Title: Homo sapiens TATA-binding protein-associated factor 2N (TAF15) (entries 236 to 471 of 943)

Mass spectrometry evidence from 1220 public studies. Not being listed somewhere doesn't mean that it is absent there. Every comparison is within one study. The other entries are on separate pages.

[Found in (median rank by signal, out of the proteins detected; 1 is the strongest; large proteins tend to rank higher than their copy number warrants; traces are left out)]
- chorionic villi | #510 of 1500 (1 study)
- keratinocytes | #840 of 4200 (5 studies, 610 to 2500)
- liver microtissues | #470 of 1300 (1 study)
- A-498 cells | #960 of 5300 (2 studies, 690 to 1200)
- COR-L24 cells | #1200 of 8500 (1 study)
- HPB-ALL cells | #750 of 3200 (1 study)
- Panc-1 cells | #990 of 5600 (8 studies, middle half 720 to 1600)
- articular chondrocytes | #1100 of 7200 (1 study)
- C3A cells | #780 of 3400 (1 study)
- air-liquid interface bronchial epithelial cultures (Homo sapiens with Rhinovirus C) | #580 of 1900 (1 study)
- IGROV1 cells | #960 of 5200 (1 study)
- OKF6/TERT1 cells | #860 of 4100 (1 study)
- Huh7 cells | #1100 of 7000 (12 studies, middle half 850 to 2800)
- PLB-985 cells | #1000 of 5900 (1 study)
- OCI-AML2 cells | #980 of 5200 (2 studies, 960 to 1000)
- CD8+ T cell clones | #720 of 2800 (1 study)
- OE33 cells | #910 of 4600 (2 studies, 720 to 1100)
- A375R cells | #1000 of 5600 (1 study)
- Flp-In 293 cells | #1200 of 7700 (1 study)
- pancreatic stellate cells | #440 of 1000 (1 study)
- K562 cells | #1100 of 6100 (21 studies, middle half 190 to 2200)
- TT cells | #1200 of 8100 (1 study)
- N/TERT keratinocytes | #940 of 4700 (1 study)
- pericytes (Homo sapiens with Severe acute respiratory syndrome coronavirus 2) | #1100 of 6500 (1 study)
- exocrine pancreas parenchyma | #1100 of 5900 (1 study)
- MCF10A cells | #1000 of 5600 (9 studies, middle half 840 to 2500)
- testis | #870 of 3900 (2 studies, 710 to 1000)
- QH cells | #830 of 3500 (1 study)
- patient-derived glioblastoma cells | #900 of 4100 (1 study)
- cortical neurons | #660 of 2200 (1 study)
- dermal fibroblasts | #1100 of 5700 (8 studies, middle half 640 to 1600)
- NUGC cells | #670 of 2200 (1 study)
- Huh7 xenograft tumor (Homo sapiens with Mus musculus) | #950 of 4400 (1 study)
- epidermis of skin equivalent | #860 of 3700 (1 study)
- ileum | #850 of 3500 (1 study)
- ventricular zone | #730 of 2600 (1 study)
- 293T cells | #1000 of 5400 (2 studies, 910 to 1200)
- ML-2 cells | #1100 of 5800 (1 study)
- conventional CD4+ T cells | #780 of 3000 (1 study)
- NCI-H1650 cells | #830 of 3300 (1 study)
- EOL-1 cells | #1100 of 5900 (1 study)
- MUTZ-3 cells | #930 of 4200 (1 study)
- PEER cells | #840 of 3400 (1 study)
- spleen | #830 of 3200 (1 study)
- pancreatic β-like cell spheroids | #710 of 2400 (1 study)
- esophagus | #850 of 3400 (5 studies, 240 to 1900)
- bone marrow-derived mesenchymal stromal cells | #380 of 650 (1 study)
- granulosa cells | #860 of 3400 (3 studies, 400 to 1300)
- SK-OV-3 cells | #920 of 3900 (5 studies, 670 to 1600)
- THP-1 cells (Homo sapiens with Semliki Forest virus) | #1000 of 4900 (1 study)
- dermal microvascular endothelial cells | #1200 of 6700 (2 studies)
- hepatocyte spheroids | #860 of 3400 (2 studies, 620 to 1100)
- ALL-SIL cells | #860 of 3300 (1 study)
- bone marrow | #930 of 3800 (2 studies, 870 to 980)
- Calu-3 cells (Homo sapiens with Severe acute respiratory syndrome coronavirus 2) | #1300 of 7400 (4 studies, 1200 to 1400)
- A375 cells | #1100 of 5600 (12 studies, middle half 430 to 1700)
- P12-ICHIKAWA cells | #870 of 3300 (1 study)
- colon | #990 of 4300 (6 studies, 200 to 2400)
- Burkitt lymphoma tumor | #1000 of 4900 (1 study)
- regulatory T cells | #840 of 3100 (1 study)
- A431/CCKBR cells | #900 of 3500 (1 study)
- HSB-2 cells | #870 of 3300 (1 study)
- MCF-7 cells | #1000 of 4600 (29 studies, middle half 810 to 2400)
- HGEK-16 gingival keratinocytes (Homo sapiens with Aggregatibacter aphrophilus) | #880 of 3300 (1 study)
- bone marrow plasma cells | #1100 of 4900 (2 studies, 880 to 1300)
- SUIT-2 cells | #730 of 2300 (2 studies, 720 to 740)
- iPSC-derived cardiomyocyte differentiation culture | #1000 of 4400 (1 study)
- Ewing sarcoma cells | #1300 of 7300 (1 study)
- C-33 A cells | #570 of 1400 (1 study)
- Calu-3 cells | #1300 of 7400 (2 studies, 1200 to 1500)
- bronchial epithelial cells (Homo sapiens with Severe acute respiratory syndrome-related coronavirus) | #1100 of 5400 (1 study)
- LS174T cells | #1100 of 4700 (2 studies, 980 to 1200)
- QBI-293 cells | #1300 of 7000 (1 study)
- Ramos cells | #1000 of 4500 (5 studies, 300 to 1400)
- MM6 cells | #1200 of 5900 (1 study)
- LS180 cells | #1600 of 11000 (1 study)
- HPAF-II cells | #960 of 3800 (2 studies, 470 to 1500)
- MDA-MB-231 cells | #1000 of 4100 (35 studies, middle half 550 to 1500)
- 1411H cells | #710 of 2100 (1 study)
- colorectal tumor | #990 of 4000 (5 studies, 500 to 2200)
- C-28/I2 cells | #970 of 3800 (1 study)
- brainstem organoids | #860 of 3000 (1 study)
- mobilized peripheral blood CD34+ cells | #1400 of 8300 (1 study)
- Hep3B2.1-7 cells | #1300 of 6600 (1 study)
- DAOY cells | #1300 of 7000 (1 study)
- HFFF-TERT fibroblasts (Homo sapiens with Human betaherpesvirus 5) | #1300 of 7000 (2 studies, 950 to 1700)
- HMy2.C1R cells | #1400 of 7700 (1 study)
- limbal epithelial stem cells | #1000 of 4100 (1 study)
- CD4+ T cells | #820 of 2700 (5 studies, 180 to 2100)
- HGEK-16 gingival keratinocytes | #880 of 3100 (1 study)
- SW48 cells | #920 of 3400 (1 study)
- BxPC-3 cells | #920 of 3300 (3 studies, 890 to 940)
- KARPAS-45 cells | #920 of 3400 (1 study)
- pericytes (Homo sapiens with Human immunodeficiency virus 1 with Severe acute respiratory syndrome coronavirus 2) | #1300 of 6500 (1 study)
- MDA-MB-435 cells | #720 of 2000 (1 study)
- glioma stem cells | #1300 of 7000 (3 studies, 1100 to 3400)
- pelvis bone marrow | #1200 of 5500 (1 study)
- MKN cells | #760 of 2200 (1 study)
- adipose-derived stem cells | #890 of 3100 (1 study)
- colon organoids | #1100 of 4800 (2 studies, 130 to 2100)
- MV4-11 cells | #1300 of 6300 (6 studies, 140 to 4100)
- mesangial cells | #1300 of 6800 (1 study)
- HFFF2 cells (Homo sapiens with Human betaherpesvirus 5) | #1300 of 6800 (1 study)
- MO3.13 cells | #670 of 1700 (3 studies, 340 to 990)
- HFF-1 cells | #1200 of 5400 (3 studies, 460 to 2200)
- cortical plate | #830 of 2600 (1 study)
- brain organoids (Homo sapiens with Oropouche virus) | #1200 of 5200 (1 study)
- myocardium | #870 of 2800 (1 study)
- bronchial epithelial cells (Homo sapiens with Severe acute respiratory syndrome coronavirus 2) | #1200 of 5400 (1 study)
- meibomian gland carcinoma cells | #1000 of 3800 (1 study)
- metastatic tumor | #750 of 2100 (1 study)
- HL-60 cells | #1100 of 4600 (6 studies, 930 to 1800)
- HGEK-16 gingival keratinocytes (Homo sapiens with Aggregatibacter aphrophilus with Aggregatibacter actinomycetemcomitans) | #960 of 3300 (1 study)
- double-positive cells | #1300 of 5800 (1 study)
- RH36 cells | #1100 of 4300 (1 study)
- triple-negative breast cancer cells | #800 of 2300 (1 study)
- LOUCY cells | #1000 of 3600 (1 study)
- neurons | #1300 of 5800 (1 study)
- NCI-H1568 cells | #1400 of 7200 (1 study)
- MCF7-TR cells | #600 of 1300 (1 study)
- HepG2 cells | #1300 of 6300 (18 studies, middle half 780 to 2000)
- HAP1 cells | #1400 of 7000 (11 studies, middle half 980 to 2300)
- epidermis | #730 of 1900 (1 study)
- U-87 MG cells | #1500 of 7400 (3 studies, 760 to 2100)
- breast | #1300 of 5900 (3 studies, 1100 to 1500)
- monocyte-derived macrophages | #1100 of 3900 (8 studies, middle half 900 to 1600)
- brain microvascular endothelial cells | #1200 of 5300 (3 studies, 890 to 2800)
- hTERT RPE-1 cells | #1500 of 7800 (2 studies, 590 to 2400)
- Patu-T cells | #900 of 2800 (1 study)
- CCRF-CEM cells | #1000 of 3600 (1 study)
- iPSC-derived microglia | #1400 of 6500 (3 studies, 710 to 2300)
- MRC-5 cells (Homo sapiens with Simian adenovirus Y25 with Severe acute respiratory syndrome coronavirus 2) | #1300 of 5900 (1 study)
- bone marrow mesenchymal progenitor cells | #1000 of 3500 (1 study)
- mammary xenograft tumor (Homo sapiens with Mus musculus) | #1600 of 8100 (1 study)
- Expi293F cells | #1000 of 3400 (1 study)
- HPDE cells | #870 of 2500 (1 study)
- CD3+ T cells | #970 of 3100 (1 study)
- lymph node | #780 of 2000 (1 study)
- MOLT-16 cells | #1000 of 3400 (1 study)
- luminal progenitor cells | #1300 of 5800 (1 study)
- hepatocytes | #1100 of 3800 (6 studies, 920 to 2100)
- cultured cancer cells | #1600 of 8300 (1 study)
- induced hepatocytes | #1300 of 5900 (1 study)
- HLE-B3 cells | #1200 of 4600 (1 study)
- T cells | #1100 of 3900 (4 studies, 700 to 2200)
- patient-derived tumoroids | #1400 of 6600 (1 study)
- CD4+CCR6+ T cells | #1200 of 5000 (1 study)
- leukemic stem/progenitor cells | #1600 of 7800 (1 study)
- liver spheroids | #1400 of 5900 (1 study)
- embryonic stem cells | #1500 of 7100 (6 studies, 250 to 2900)
- exocrine pancreas | #1400 of 5800 (2 studies, 410 to 2300)
- WPMY-1 cells | #990 of 3100 (1 study)
- PL45 cells | #890 of 2500 (1 study)
- ERα-CALUX cells | #1200 of 4700 (1 study)
- T-REx-293 cells | #1500 of 7100 (2 studies)
- induced pluripotent stem cells | #1500 of 7200 (19 studies, middle half 750 to 1700)
- HFFF2 cells | #1500 of 6700 (1 study)
- SK-N-BE(2) cells (Homo sapiens with Human alphaherpesvirus 3) | #1300 of 5600 (1 study)
- AsPC-1 cells | #1100 of 4000 (3 studies, 540 to 2700)
- ES-2 cells | #1300 of 4800 (1 study)
- liver sinusoidal endothelial cells | #1500 of 6800 (1 study)
- gingiva | #690 of 1400 (1 study)
- urinary bladder | #1000 of 3100 (2 studies, 630 to 1400)
- decidua | #800 of 1900 (1 study)
- bronchoalveolar lavage fluid | #1000 of 3300 (2 studies, 830 to 1300)
- SK-N-BE(2)-C cells | #1300 of 4700 (1 study)
- brown adipocytes | #1000 of 3100 (1 study)
- neural stem cells | #1700 of 8400 (2 studies, 1600 to 1800)
- bronchial epithelial cells | #1100 of 3700 (3 studies)
- pancreatic stroma | #1400 of 5300 (1 study)
- HGEK-16 gingival keratinocytes (Homo sapiens with Aggregatibacter actinomycetemcomitans) | #1100 of 3300 (1 study)
- Caco-2 cells | #1400 of 5200 (5 studies, 680 to 2800)
- bone marrow mesenchymal stromal cells | #1400 of 5800 (1 study)
- AGS cells | #1400 of 5300 (3 studies, 240 to 1500)
- intestine | #920 of 2400 (2 studies, 260 to 1600)
- HBEC3-KT cells | #1300 of 4600 (1 study)
- TIG-3 cells | #1600 of 6700 (1 study)
- testicular peritubular cells | #650 of 1200 (1 study)
- Caki-2 cells | #870 of 2100 (2 studies, 580 to 1200)
- kidney endothelial cells | #1800 of 8500 (1 study)
- U2OS cells | #1300 of 4700 (18 studies, middle half 790 to 2000)
- THP-1 cells | #1400 of 5000 (16 studies, middle half 720 to 1600)
- skeletal muscle fibers | #890 of 2100 (2 studies, 540 to 1200)
- ACHN cells | #1100 of 3400 (1 study)
- thyroid gland | #1200 of 4000 (1 study)
- organotypic epidermis | #1600 of 6700 (1 study)
- Caki-1 cells | #930 of 2300 (2 studies, 790 to 1100)
- kidney organoids | #1200 of 3800 (2 studies, 830 to 1600)
- iPS cells | #1300 of 4300 (3 studies, 220 to 1800)
- A549 cells (Homo sapiens with Human adenovirus C serotype 5) | #1500 of 5600 (1 study)
- aortic endothelial cells | #1500 of 6100 (2 studies, 960 to 2100)
- synovial fibroblasts | #1300 of 4100 (2 studies, 530 to 2000)
- SK-N-SH cells | #1100 of 3300 (1 study)
- SK-BR-3 cells | #1300 of 4500 (2 studies, 980 to 1700)
- pancreas | #1000 of 2600 (5 studies, 200 to 2700)
- H226 cells | #1100 of 3100 (1 study)
- kidney | #1100 of 3000 (5 studies, 790 to 1900)
- choroid plexus organoids | #1600 of 6300 (1 study)
- H1299 cells | #1700 of 7300 (3 studies, 1200 to 3000)
- astrocytes | #1400 of 4800 (2 studies, 920 to 1800)
- 2102Ep cells | #1100 of 3200 (1 study)
- SK-N-SH cells (Homo sapiens with West Nile virus) | #1100 of 3200 (1 study)
- ChiPS4 cells | #1200 of 3900 (1 study)
- cardiac endothelial cells | #1800 of 8400 (1 study)
- microglia | #1700 of 7200 (1 study)
- RKO cells | #1300 of 4200 (7 studies, 310 to 2000)
- SCC13 cells | #1300 of 4400 (1 study)
- HEL cells | #1500 of 5500 (1 study)
- uterine fluid | #1000 of 2400 (1 study)
- BT12 cells | #980 of 2400 (1 study)
- Huh7 cells (Homo sapiens with Severe acute respiratory syndrome coronavirus 2) | #1600 of 5900 (2 studies, 1500 to 1600)
- PEO1 cells | #1600 of 6300 (1 study)
- blood outgrowth endothelial cells | #1900 of 8300 (1 study)
- pluripotent stem cells | #1500 of 5600 (1 study)
- skin fibroblasts | #1300 of 4100 (7 studies, 400 to 2100)
- kidney tubulointerstitium | #1700 of 6800 (1 study)
- induced neurons | #1700 of 6700 (4 studies, 180 to 2500)
- lung endothelial cells | #1900 of 8500 (1 study)
- liver | #1400 of 4800 (16 studies, middle half 910 to 2100)
- SNU-423 cells | #1700 of 6600 (1 study)
- 786-O cells | #970 of 2200 (1 study)
- LNCaP cells | #1500 of 5000 (8 studies, middle half 980 to 2100)
- prostate tumor xenograft | #810 of 1500 (1 study)
- naive pluripotent stem cells | #1400 of 4300 (1 study)
- Caco-2 cells (Homo sapiens with Severe acute respiratory syndrome coronavirus 2) | #1500 of 5100 (4 studies, 1100 to 1700)
- ovarian tumor | #1800 of 7300 (3 studies, 610 to 2800)
- coronary artery endothelial cells | #1300 of 3900 (4 studies, 650 to 1700)
- oral squamous cell carcinoma | #1400 of 4600 (1 study)
- NB4 cells | #1500 of 4900 (2 studies, 1100 to 1900)
- NCI-H838 cells | #1200 of 3100 (1 study)
- midbrain organoids | #1400 of 4400 (2 studies, 1000 to 1700)
- lymphoblastoid cells | #1300 of 3600 (2 studies)
- occipital cortex | #1300 of 3800 (1 study)
- MRC-5 cells | #1300 of 3500 (3 studies, 780 to 1500)
- brain endothelial cells | #2000 of 8500 (1 study)
- AML cells | #1600 of 5800 (4 studies, 950 to 2300)